Homo sapiens NSUN3 (tRNA (cytosine(34)-C(5))-methyltransferase, mitochondrial)

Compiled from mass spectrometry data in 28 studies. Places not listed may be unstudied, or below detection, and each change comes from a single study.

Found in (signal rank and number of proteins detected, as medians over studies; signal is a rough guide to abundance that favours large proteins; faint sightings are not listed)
- HEK293T cells (Homo sapiens with Severe acute respiratory syndrome coronavirus 2)  #530 of 5200 (1 study)
- germinal vesicle oocytes  #1700 of 6000 (1 study)
- 2-cell embryo  #1800 of 6100 (1 study)
- RC-K8 cells  #2900 of 7800 (1 study)
- EBC-1 cells  #2800 of 7100 (1 study)
- CD8+ CAR-T cells  #2800 of 6400 (1 study)
- LS174T cells  #3300 of 6000 (1 study)
- blastocyst  #3200 of 5800 (1 study)
- Huh7 cells  #6300 of 10000 (2 studies, 5000 to 7500)
- NCI-H929 cells  #5700 of 8500 (1 study)
- HepG2 cells  #5900 of 8500 (3 studies, 5500 to 6200)
- lymphoma cell lines  #6200 of 9100 (1 study)
- iPSC-derived macrophages  #6400 of 9100 (1 study)
- Merkel cell carcinoma xenograft tumor (Homo sapiens with Mus musculus)  #7500 of 11000 (1 study)

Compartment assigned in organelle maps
- mitochondrial matrix  HCC827 cells, NCI-H322 cells, U251 cells
- mitochondrion  NCI-H1975 cells, NCI-H2009 cells, HEK293 cells

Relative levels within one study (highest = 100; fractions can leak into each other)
- HCC1569 cells 100, LCC2 cells 77, HCC70 cells 73, MCF7 cells 67, down to HCC1954 cells 51

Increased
- human HCT-116 colon cancer cells; CB039 (24 h) vs DMSO: 1.7x (n=4)
- proliferative early-passage human IMR90 lung fibroblasts; DMAG-17 (3 days) vs untreated: 1.6x (n=3)
- human IMR90 lung fibroblasts; 8 uM Bortezomib (4 h) vs untreated, proliferative cells: 1.9x (n=4)
- human IMR90 lung fibroblasts; 8 uM Bortezomib (4 h) vs untreated, senescent cells: 1.8x (n=4)
- human RC-K8 lymphoma cell clones; ZNF217 knockout vs wild type: 1.5x (n=4)

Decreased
- human HCT116 cells with auxin-inducible degron-tagged UPF1; auxin-induced UPF1 depletion (24 h) vs DMSO: 1.8x (n=4)
- human HEK cells with inducible His-tagged SPG7; doxycycline-induced SPG7 E409Q vs uninduced (DMSO): 2.6x (n=5)
- proliferative early-passage human IMR90 lung fibroblasts; serum starvation (0.01% FBS, 1 day) vs complete medium: 1.6x (n=3)
- human hiPSC-derived Ngn2-induced neurons vs human hiPSCs; Ngn2-induced neurons (18 days) vs hiPSCs: 4.4x (n=2)
- human PaTu-8988T pancreatic cancer cells; 5 uM brequinar (24 h) vs DMSO: 1.4x (n=3)
- human PC3 cells; compound T (48 h) vs DMSO: 2.9x (n=3)
- human ReNcell neural stem cells differentiated into neurons; day 3 vs day 0 of neuronal induction, 2D culture: 1.7x (n=2)
- human ReNcell neural stem cells differentiated into neurons; day 8 vs day 0 of neuronal induction, 2D culture: 2.4x (n=2)

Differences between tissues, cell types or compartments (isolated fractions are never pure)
- Homo sapiens CD4+ T cells; membrane/organelle fraction vs cytosol, resting cells: 4.6x higher (n=3)